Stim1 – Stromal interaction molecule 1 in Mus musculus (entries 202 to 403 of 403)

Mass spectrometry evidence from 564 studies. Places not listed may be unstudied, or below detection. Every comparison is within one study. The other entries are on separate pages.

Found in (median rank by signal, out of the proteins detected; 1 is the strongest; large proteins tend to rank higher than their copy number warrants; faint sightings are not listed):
cortex; no. 2800 of 5400 (2 studies, 2500 to 3000)
ovary; no. 3100 of 6900 (2 studies, 2800 to 3400)
NIH-3T3 cells; no. 2900 of 5800 (4 studies, 1700 to 3400)
cortical neurons; no. 3200 of 6900 (3 studies, 3100 to 4800)
cortico-hippocampal neurons; no. 2400 of 3800 (1 study)
Y1 cells; no. 2300 of 3400 (1 study)
midbrain; no. 2900 of 5100 (1 study)
inhibitory forebrain neurons; no. 2500 of 3800 (1 study)
reprogrammed hepatocytes; no. 2600 of 3800 (1 study)
calvarial osteoblasts; no. 2900 of 4800 (1 study)
neural retina; no. 3300 of 6200 (2 studies)
gastruloids; no. 3100 of 5500 (1 study)
preCFU-E bone marrow progenitors; no. 2800 of 4400 (1 study)
late 2-cell embryo; no. 3100 of 5200 (2 studies, 2900 to 3200)
glomerulus; no. 3400 of 6300 (3 studies, 2300 to 3600)
heart; no. 3000 of 4800 (10 studies, middle half 2400 to 3600)
left atrium; no. 3100 of 5300 (2 studies, 3100 to 3200)
kidney; no. 3400 of 6000 (15 studies, middle half 2800 to 4300)
N9 microglia; no. 3500 of 6300 (1 study)
immortalized bone marrow-derived macrophages; no. 3300 of 5600 (2 studies, 3000 to 3500)
right ventricle; no. 3200 of 5000 (2 studies, 3100 to 3200)
cultured hippocampal neurons; no. 3000 of 4400 (1 study)
MutuDC cells; no. 3700 of 6400 (1 study)
BMA3.1A7 cells; no. 3400 of 5500 (1 study)
cardiac outflow tract; no. 3700 of 6200 (1 study)
pancreatic cancer organoids; no. 3400 of 5100 (1 study)
RAW264.7 cells; no. 3500 of 5500 (2 studies, 3200 to 3800)
J774A.1 cells; no. 3700 of 5900 (1 study)
IMG microglial cells; no. 4200 of 7700 (2 studies, 4100 to 4300)
BV-2 cells; no. 4100 of 7100 (2 studies, 4100 to 4200)
left ventricle; no. 3600 of 5300 (2 studies, 3200 to 3900)
embryonic stem cells; no. 4200 of 7000 (6 studies, 2600 to 5000)
LLC cells; no. 3700 of 5500 (1 study)
pancreatic epithelial cells; no. 3700 of 5400 (1 study)
spinal cord stem cell cultures; no. 5000 of 7700 (1 study)
pluripotent stem cells; no. 4800 of 7000 (1 study)

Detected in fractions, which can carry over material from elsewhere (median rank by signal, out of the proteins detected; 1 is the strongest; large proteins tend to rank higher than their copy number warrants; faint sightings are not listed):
skeletal muscle, integral membranes; no. 140 of 1100 (1 study)
gastrocnemius muscle, soluble fraction; no. 280 of 4300 (1 study)
urinary bladder, integral membranes; no. 250 of 1800 (1 study)
lung, integral membranes; no. 300 of 2200 (1 study)
bone marrow, membranes; no. 600 of 8500 (1 study)
spleen, integral membranes; no. 340 of 2200 (1 study)
adipocytes, extracellular vesicles; no. 330 of 1800 (1 study)
testis, 80S ribosomes; no. 290 of 1300 (1 study)
mesothelial cells, membranes; no. 790 of 6000 (1 study)
intestine, integral membranes; no. 470 of 1900 (1 study)
primary hepatocytes, insoluble fraction; no. 510 of 2200 (1 study)
brain, extracellular vesicles; no. 690 of 3700 (1 study)
bone marrow-derived macrophages, phagosomes; no. 520 of 2100 (1 study)
skeletal muscle, soluble fraction; no. 660 of 3100 (1 study)
lung, extracellular vesicles; no. 620 of 2600 (1 study)
brown adipose tissue, mitochondria; no. 890 of 4300 (1 study)
lung, nuclear extract; no. 1200 of 7400 (1 study)
brain, membranes; no. 970 of 4600 (1 study)
cerebellum, synaptic membranes; no. 810 of 3000 (1 study)
GT1-7 cells, mitochondria; no. 910 of 3400 (1 study)
small intestinal epithelial cells, membranes; no. 1300 of 6400 (1 study)
primary myoblasts, cytoplasm; no. 1000 of 3800 (1 study)
liver, nuclear extract; no. 1400 of 6500 (1 study)
striatum, synaptosomes; no. 1800 of 7800 (1 study)
liver, cytoplasm; no. 1900 of 6600 (1 study)
cerebral cortex, synaptoneurosomes; no. 2300 of 8600 (1 study)
brain microvessels, microvascular fragments; no. 2400 of 9100 (1 study)

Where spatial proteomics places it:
endoplasmic reticulum; cortical neurons, primary neurons
endoplasmic reticulum and golgi apparatus; E14TG2a cells

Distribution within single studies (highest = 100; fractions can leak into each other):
lung 100, thymus 24, spleen 16, kidney 1
skeletal muscle 100, muscle-tendon junction 79, tendon 40
cultured microglia 100, microglia 50, BV-2 cells 22
cerebellum 100, cerebral cortex 53, hippocampus 49
skeletal muscle 100, stomach 85, gonadal adipose tissue 64, spleen 54, down to heart 15
paw skin 100, dorsal root ganglion 60, dorsal spinal cord 42, sciatic nerve 28
cerebellum 100, striatum 67, septum 64, tectum 60, down to hippocampus 48

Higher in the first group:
trametinib plus nintedanib (7 days) vs untreated — secreted proteins in concentrated culture supernatant of mouse 9091 pancreatic cancer cells — quantified only in 9091 day 7 (n=3)
4 weeks vs 1 week of age — brain of C57BL/6J mice — 2.1-fold (n=9)
sorafenib vs DMSO — C2C12 mouse myotubes — 1.9-fold (n=3)
Beng50 vs untreated, wild-type cells — cultured mouse cells with wild-type ZNG1 — 2.1-fold (n=4)
Lonp1 siRNA knockdown vs non-targeting siRNA, both in Clpp knockout cells — immortalized mouse embryonic fibroblasts — quantified only in CLPP KO + LONP1 KD (n=3)
48 h of epiblast-like cell induction vs untreated — mouse embryonic stem cells (E14TG2a) differentiated towards epiblast-like cells — 2.3-fold (n=4)
72 h of epiblast-like cell induction vs untreated — mouse embryonic stem cells (E14TG2a) differentiated towards epiblast-like cells — 2.6-fold (n=4)
day 4 neutrophils vs day 0 progenitors, control cells — neutrophils differentiated from mouse Hoxb8 cells for 4 days vs mouse Hoxb8 cell-derived progenitors, before differentiation — 3.9-fold (n=3)
differentiated enterocyte-like state (Wnt inhibition with IWP-2) vs crypt-like state (Wnt stimulation with CHIR99021) — mini-gut organoids grown from mouse Lgr5+ intestinal stem cells in Matrigel — 1.7-fold (n=3)
differentiated (Wnt inhibition, IWP-2) vs crypt-like (Wnt stimulation, CHIR99021) — mini-gut organoids grown in Matrigel from mouse Lgr5+ intestinal stem cells — 1.7-fold (n=3)
unilateral ureteral obstruction vs sham operation — kidney of adult mice — 2.4-fold (n=5)
4 weeks vs 1 week of age — kidney of C57BL/6J mice — 1.5-fold (n=10)
DEN-induced tumor vs nontumor tissue of DEN-treated mice — mitochondria isolated from liver of adult C3H/HeJ mice — 2-fold (n=9)
hepatocyte-specific Atg7 knockout vs control — cytoplasmic fraction of livers from 3-month-old C57BL/6 mice — 1.7-fold
osmotic stress (sucrose 450 mosm/L, 24 h) vs control medium, both mock transfected — mouse embryonic fibroblast (MEF) cells — 1.7-fold (n=5)
osmotic stress (sucrose 450 mosm/L, 24 h) vs control medium, both Bpgm knockdown — mouse embryonic fibroblast (MEF) cells — 1.7-fold (n=5)
bafilomycin A1 vs mock — MutuDC dendritic cell line from mouse — 1.5-fold (n=3)
cycloheximide vs control — mouse NIH/3T3 fibroblasts — 2.4-fold (n=4)
ERK inhibitor (24 h) vs DMSO — primary myoblasts isolated from mouse gastrocnemius muscle and expanded in culture — 3.3-fold (n=3)
zygotene vs leptotene spermatocytes — sorted male germ cells from mouse testis — 1.6-fold (n=3)
4 weeks vs 1 week of age — spleen of C57BL/6J mice — 1.6-fold (n=10)
NHWD870 (4 mg/kg, 3 weeks) vs untreated — testis of six-week-old male C57 mice — 1.5-fold (n=3)

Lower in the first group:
obese vs lean mice, ultracentrifugation-isolated AdEVs — adipocyte-derived extracellular vesicles from epididymal white adipose tissue of male C57BL/6J mice, isolated by ultracentrifugation — 1.6-fold (n=4)
obese vs lean mice, SEC-isolated AdEVs — adipocyte-derived extracellular vesicles from epididymal white adipose tissue of male C57BL/6J mice, isolated by size-exclusion chromatography — 2.6-fold (n=4)
anti-IgM (40 h) vs naive — B cells purified from lymph nodes of adult C57BL/6 mice — 1.5-fold (n=3)
anti-IgM + anti-CD40 (40 h) vs naive — B cells purified from lymph nodes of adult C57BL/6 mice — 1.7-fold (n=3)
GATA-2 -77 enhancer mutant vs wild type — FACS-sorted blood progenitor cells from mice — 1.5-fold (n=3)
T-cadherin siRNA vs control siRNA — C2C12 mouse myotubes — 1.6-fold (n=4)
CD3/CD28 stimulation for 48 h vs not stimulated, Foxk1 knockout — CD8+ T cells from wild-type mice — 2.7-fold (n=4)
day 3 vs day 0 of reprogramming, CYLD-deficient — mouse embryonic fibroblasts and early iPSC colonies during reprogramming with Yamanaka factors — 1.6-fold (n=3)
Clpp knockout vs control, both with non-targeting siRNA — immortalized mouse embryonic fibroblasts — quantified only in control (n=3)
8 weeks high-fat diet vs 8 weeks regular chow — epididymal visceral white adipose tissue of mice — 2.5-fold (n=5)
4 weeks high-fat diet then 4 weeks chow vs 8 weeks regular chow — epididymal visceral white adipose tissue of mice — 1.6-fold (n=5)
120 h vs 0 h — mouse embryonic stem cell-derived gastruloids — 3-fold (n=3)
AML1-ETO-driven vs MLL-AF9-driven leukemia — leukemia stem cell-enriched GFP+Kit+ bone marrow cells from mice transplanted with LSK cells transduced with an oncogene — 1.9-fold (n=4)
liver-specific Lonp1 knockout vs wild type — liver of mice — 1.5-fold (n=3)
24 h activation with anti-CD3/CD28 vs resting, young mice — naive CD4+ T cells purified from spleens of mice — 2.2-fold (n=3)
high-fat diet vs control diet — visceral white adipose tissue of adult male C57BL/6 mice — 1.6-fold (n=6)

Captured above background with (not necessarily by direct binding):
astrocyte TurboID pull-down vs tdTomato control pull-down, both PBS-injected — streptavidin pull-downs of biotinylated proteins from cortex of adult mice with astrocyte-specific AAV expression — 11-fold (n=3)
astrocyte TurboID pull-down vs tdTomato control pull-down, both LPS-injected — streptavidin pull-downs of biotinylated proteins from cortex of adult mice with astrocyte-specific AAV expression — 13-fold (n=3)
astrocyte TurboID endfoot pull-down vs tdTomato control pull-down, both PBS-injected — streptavidin pull-downs of biotinylated proteins from isolated cortical blood vessels of adult mice with astrocyte-specific AAV expression — quantified only in TurboID PBS (n=3)
astrocyte TurboID endfoot pull-down vs tdTomato control pull-down, both LPS-injected — streptavidin pull-downs of biotinylated proteins from isolated cortical blood vessels of adult mice with astrocyte-specific AAV expression — quantified only in TurboID LPS (n=3)
Arl13b-TurboID vs wild type without TurboID — streptavidin pull-downs of biotinylated proteins from brain of adult mice — 12-fold (n=3)
TH-Cre;Rosa26-TurboID biotinylated-protein pull-down vs wild-type without TurboID — streptavidin pull-downs from brainstem of adult mice — 3.9-fold (n=3)
TurboID-expressing cells vs untransduced cells, both with biotin and PBS — streptavidin pull-downs of biotinylated proteins from BV-2 mouse microglia expressing TurboID alone vs streptavidin pull-downs of biotinylated proteins from untransduced BV-2 mouse microglia — quantified only in TurboID PBS (n=3)
PSD95 turboID vs no turboID — streptavidin pull-downs of biotinylated proteins from mouse cortical neurons — quantified only in PSD95 turboID (n=2)
PROX1 pull-down vs control IgG — anti-PROX1 and control IgG chromatin pull-downs from crosslinked nuclear extracts of liver of adult C57BL/6N mice — quantified only in PROX1 (n=4)
PSD-targeted TurboID vs no TurboID — streptavidin pull-downs from somatosensory cortex of Tlx3-Cre mice (layer 5 IT neurons) — quantified only in Tlx3 PSD (n=2)
PSD-targeted TurboID vs no TurboID — streptavidin pull-downs from somatosensory cortex of Sim1-Cre mice (layer 5 PT neurons) — quantified only in Sim1 PSD (n=2)
neurofascin-155-TurboID proximity labelling vs no-TurboID control — streptavidin pull-downs from sternocleidomastoid muscle of biotin-injected mice — 31-fold (n=2)

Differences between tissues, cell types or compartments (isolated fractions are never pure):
MoVes vs small EVs — extracellular vesicles from mouse 4T1 breast cancer cells — 6.3-fold higher (n=3)
MoVes vs large EVs — extracellular vesicles from mouse 4T1 breast cancer cells — 2.2-fold higher (n=3)
brain capillary fraction vs whole brain lysate — Mus musculus — 1.6-fold higher (n=4)
isolated brain endothelial cells vs full brain tissue — Mus musculus — 2.2-fold higher (n=4)
cerebellum vs hippocampus, males — Mus musculus synaptic membranes — 1.7-fold higher (n=4)
cerebellum vs frontal cortex — Mus musculus — 1.8-fold higher (n=8)
crypt region (Paneth cell-enriched) vs smooth muscle — laser-capture microdissected regions of mouse small intestine — 14-fold lower (n=3)
kidney vs brain — Mus musculus — 1.5-fold lower (n=2)
kidney vs liver, ZT4 — Mus musculus nuclear extract — 3.4-fold lower (n=3)
kidney vs liver, ZT7 — Mus musculus nuclear extract — 2.9-fold lower (n=3)
kidney vs liver, ZT10 — Mus musculus nuclear extract — 2.8-fold lower (n=3)
lung vs kidney — Mus musculus — 120-fold higher (n=3)
lung vs liver — Mus musculus membranes — 3.1-fold higher (n=3)
lung vs liver, ZT10 — Mus musculus nuclear extract — 1.8-fold higher (n=3)
sorted mast cells vs total peritoneal exudate cells — Mus musculus — 3.4-fold higher (n=6)
TIS vs parental cell lysate — Mus musculus T-cell blasts — 2.3-fold lower (n=3)
exosomes vs parental cell lysate — Mus musculus T-cell blasts — 2.4-fold lower (n=3)
tendon vs central muscle — soleus muscle of mice, dissected into parts — 2.4-fold lower (n=4)
tendon vs muscle-tendon junction — soleus muscle of mice, dissected into parts — 1.9-fold lower (n=4)

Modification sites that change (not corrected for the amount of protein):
S257 phosphorylation (P70302): dexamethasone vs untreated, both insulin-stimulated — mouse 3T3-L1 adipocytes differentiated in culture — 10-fold higher (n=4)
S257 phosphorylation (P70302): antimycin A vs untreated, both insulin-stimulated — mouse 3T3-L1 adipocytes differentiated in culture — 11-fold higher (n=4)
S257 phosphorylation (P70302): dexamethasone vs untreated, both unstimulated — mouse 3T3-L1 adipocytes differentiated in culture — 6.1-fold higher (n=4)
S257 phosphorylation (P70302): antimycin A vs untreated, both unstimulated — mouse 3T3-L1 adipocytes differentiated in culture — 8.8-fold higher (n=4)
S257 phosphorylation (P70302): EPO vs untreated, wild-type JAK2 — mouse Ba/F3 pro-B cells expressing JAK2 — 2-fold higher (n=4)
S257 phosphorylation (P70302): ruxolitinib and EPO vs EPO alone, wild-type JAK2 — mouse Ba/F3 pro-B cells expressing JAK2 — 1.9-fold lower (n=4)
S257 phosphorylation (P70302): Ybx1 shRNA knockdown vs non-targeting shRNA — mouse Ba/F3 pro-B cells expressing JAK2 V617F — quantified only in shNT control (n=4)
S257 phosphorylation (P70302): pilocarpine-induced status epilepticus vs mock treatment, both 4 h after, diazepam given to both — hippocampus of adult male C57BL/6N mice — 1.6-fold higher (n=4)
S512 phosphorylation (P70302): BCNU and auranofin (2 h) vs untreated, both stimulated with insulin — 3T3-L1 adipocytes differentiated in culture from fibroblasts — 1.6-fold lower (n=4)
S512 phosphorylation (P70302): dexamethasone vs untreated, both insulin-stimulated — mouse 3T3-L1 adipocytes differentiated in culture — 3.5-fold higher (n=4)
S512 phosphorylation (P70302): antimycin A vs untreated, both insulin-stimulated — mouse 3T3-L1 adipocytes differentiated in culture — 2.6-fold higher (n=4)
S512 phosphorylation (P70302): dexamethasone vs untreated, both unstimulated — mouse 3T3-L1 adipocytes differentiated in culture — 2.3-fold higher (n=4)
S512 phosphorylation (P70302): antimycin A vs untreated, both unstimulated — mouse 3T3-L1 adipocytes differentiated in culture — 2.5-fold higher (n=4)
S512 phosphorylation (P70302): JAK2 V617F vs wild-type JAK2, both untreated — mouse Ba/F3 pro-B cells expressing JAK2 — 2.3-fold lower (n=4)
S512 phosphorylation (P70302): EPO vs untreated, wild-type JAK2 — mouse Ba/F3 pro-B cells expressing JAK2 — 2.1-fold lower (n=4)
S512 phosphorylation (P70302): ruxolitinib and EPO vs EPO alone, wild-type JAK2 — mouse Ba/F3 pro-B cells expressing JAK2 — 1.6-fold higher (n=4)
S512 phosphorylation (P70302): etoposide (0.5 µM, 4 h) vs untreated — mouse embryonic stem cells grown in SILAC medium — 2.1-fold higher (n=2)
S512 phosphorylation (P70302): 48 h after partial hepatectomy vs before (0 h) — liver of mice undergoing partial hepatectomy — 15-fold lower (n=2)
S519 phosphorylation (P70302): chronic insulin vs untreated, both insulin-stimulated — mouse 3T3-L1 adipocytes differentiated in culture — 3-fold lower (n=4)
S519 phosphorylation (P70302): dexamethasone vs untreated, both insulin-stimulated — mouse 3T3-L1 adipocytes differentiated in culture — 10-fold higher (n=4)
S519 phosphorylation (P70302): antimycin A vs untreated, both insulin-stimulated — mouse 3T3-L1 adipocytes differentiated in culture — 4.6-fold higher (n=4)
S519 phosphorylation (P70302): dexamethasone vs untreated, both unstimulated — mouse 3T3-L1 adipocytes differentiated in culture — 8.2-fold higher (n=4)
S519 phosphorylation (P70302): antimycin A vs untreated, both unstimulated — mouse 3T3-L1 adipocytes differentiated in culture — 6.2-fold higher (n=4)
S519 phosphorylation (P70302): ruxolitinib and EPO vs EPO alone, wild-type JAK2 — mouse Ba/F3 pro-B cells expressing JAK2 — 1.7-fold higher (n=4)
S519 phosphorylation (P70302): Ybx1 shRNA knockdown vs non-targeting shRNA — mouse Ba/F3 pro-B cells expressing JAK2 V617F — 3.4-fold higher (n=4)
S519 phosphorylation (P70302): HBSS starvation (1 h) vs fed DMEM, in ULK1-re-expressing cells — ULK1/ULK2 double knockout mouse embryonic fibroblasts — 1.5-fold lower (n=5)
S521 phosphorylation (P70302): BCNU and auranofin (2 h) vs untreated, both without insulin — 3T3-L1 adipocytes differentiated in culture from fibroblasts — 13-fold lower (n=4)
S521 phosphorylation (P70302): dexamethasone vs untreated, both unstimulated — mouse 3T3-L1 adipocytes differentiated in culture — 10-fold higher (n=4)
S521 phosphorylation (P70302): antimycin A vs untreated, both unstimulated — mouse 3T3-L1 adipocytes differentiated in culture — 6.3-fold higher (n=4)
S524 phosphorylation (P70302): insulin (100 nM, 10 min) vs no insulin, in dexamethasone-treated cells — mouse 3T3-L1 adipocytes differentiated in culture — 13-fold lower (n=4)
S567 phosphorylation (P70302): TrkC D240A;D242A knock-in vs wild type — cortex of 4-6 week-old mice — 1.6-fold higher (n=4)
S575 phosphorylation (P70302): BCNU and auranofin (2 h) vs untreated, both without insulin — 3T3-L1 adipocytes differentiated in culture from fibroblasts — 1.8-fold lower (n=4)
S575 phosphorylation (P70302): BCNU and auranofin (2 h) vs untreated, both stimulated with insulin — 3T3-L1 adipocytes differentiated in culture from fibroblasts — 1.5-fold lower (n=4)
S575 phosphorylation (P70302): insulin (100 nM, 10 min) vs no insulin, in dexamethasone-treated cells — mouse 3T3-L1 adipocytes differentiated in culture — 1.9-fold higher (n=4)
S575 phosphorylation (P70302): chronic insulin vs untreated, both insulin-stimulated — mouse 3T3-L1 adipocytes differentiated in culture — 1.7-fold higher (n=4)
S575 phosphorylation (P70302): dexamethasone vs untreated, both insulin-stimulated — mouse 3T3-L1 adipocytes differentiated in culture — 2.9-fold higher (n=4)
S575 phosphorylation (P70302): EPO vs untreated, wild-type JAK2 — mouse Ba/F3 pro-B cells expressing JAK2 — 1.8-fold lower (n=4)
S575 phosphorylation (P70302): ruxolitinib and EPO vs EPO alone, wild-type JAK2 — mouse Ba/F3 pro-B cells expressing JAK2 — 1.6-fold higher (n=4)
S575 phosphorylation (P70302): Ybx1 shRNA knockdown vs non-targeting shRNA — mouse Ba/F3 pro-B cells expressing JAK2 V617F — 1.7-fold lower (n=4)
S575 phosphorylation (P70302): HBSS starvation (1 h) vs fed DMEM, in ULK1-re-expressing cells — ULK1/ULK2 double knockout mouse embryonic fibroblasts — 1.8-fold lower (n=5)
S575 phosphorylation (P70302): TrkC D240A;D242A knock-in vs wild type — hippocampus of 4-week-old mice — 1.6-fold higher (n=4)
S575 phosphorylation (P70302): 450 mOsm/l medium vs 350 mOsm/l control, both at 37 °C — quiescent primary lung fibroblasts from mice, grown to confluence in culture — 1.8-fold lower (n=2)
S575 phosphorylation (P70302): 32 °C vs 37 °C, both in 350 mOsm/l medium — quiescent primary lung fibroblasts from mice, grown to confluence in culture — 3-fold lower (n=2)
S575 phosphorylation (P70302): day 3 vs day 1 after plating, Erk1 R84H — mouse NIH3T3 cell clones stably expressing human Erk1 — 9.7-fold lower (n=3)
S660 phosphorylation (P70302): BCNU and auranofin (2 h) vs untreated, both without insulin — 3T3-L1 adipocytes differentiated in culture from fibroblasts — 2.4-fold lower (n=4)
S660 phosphorylation (P70302): dexamethasone vs untreated, both insulin-stimulated — mouse 3T3-L1 adipocytes differentiated in culture — 8.3-fold higher (n=4)
S660 phosphorylation (P70302): quizartinib (24 h) vs untreated — mouse Ba/F3 cells expressing FLT3-ITD with the insertion in the juxtamembrane domain — 2.3-fold higher (n=4)
S660 phosphorylation (P70302): 32 °C vs 37 °C, both in 350 mOsm/l medium — quiescent primary lung fibroblasts from mice, grown to confluence in culture — 1.7-fold lower (n=2)
S668 phosphorylation (P70302): BCNU and auranofin (2 h) vs untreated, both without insulin — 3T3-L1 adipocytes differentiated in culture from fibroblasts — 1.6-fold lower (n=4)
S668 phosphorylation (P70302): HBSS starvation (1 h) vs fed DMEM, in ULK1-re-expressing cells — ULK1/ULK2 double knockout mouse embryonic fibroblasts — 1.7-fold lower (n=5)
S668 phosphorylation (P70302): 450 mOsm/l medium vs 350 mOsm/l control, both at 37 °C — quiescent primary lung fibroblasts from mice, grown to confluence in culture — 1.3-fold lower (n=2)
S668 phosphorylation (P70302): 32 °C vs 37 °C, both in 350 mOsm/l medium — quiescent primary lung fibroblasts from mice, grown to confluence in culture — 1.7-fold higher (n=2)
T504 phosphorylation (P70302): insulin (100 nM, 10 min) vs no insulin, in dexamethasone-treated cells — mouse 3T3-L1 adipocytes differentiated in culture — 4.4-fold lower (n=4)
T504 phosphorylation (P70302): dexamethasone vs untreated, both unstimulated — mouse 3T3-L1 adipocytes differentiated in culture — 9.3-fold higher (n=4)
T504 phosphorylation (P70302): antimycin A vs untreated, both unstimulated — mouse 3T3-L1 adipocytes differentiated in culture — 13-fold higher (n=4)
T517 phosphorylation (P70302): dexamethasone vs untreated, both insulin-stimulated — mouse 3T3-L1 adipocytes differentiated in culture — 17-fold higher (n=4)
T517 phosphorylation (P70302): antimycin A vs untreated, both insulin-stimulated — mouse 3T3-L1 adipocytes differentiated in culture — 13-fold higher (n=4)
T517 phosphorylation (P70302): dexamethasone vs untreated, both unstimulated — mouse 3T3-L1 adipocytes differentiated in culture — 9.3-fold higher (n=4)
T665 phosphorylation (P70302): insulin (100 nM, 10 min) vs no insulin, in control cells — mouse 3T3-L1 adipocytes differentiated in culture — 2.9-fold lower (n=6)
T665 phosphorylation (P70302): chronic insulin vs untreated, both insulin-stimulated — mouse 3T3-L1 adipocytes differentiated in culture — 4-fold higher (n=4)
T665 phosphorylation (P70302): 450 mOsm/l medium vs 350 mOsm/l control, both at 37 °C — quiescent primary lung fibroblasts from mice, grown to confluence in culture — 1.4-fold lower (n=2)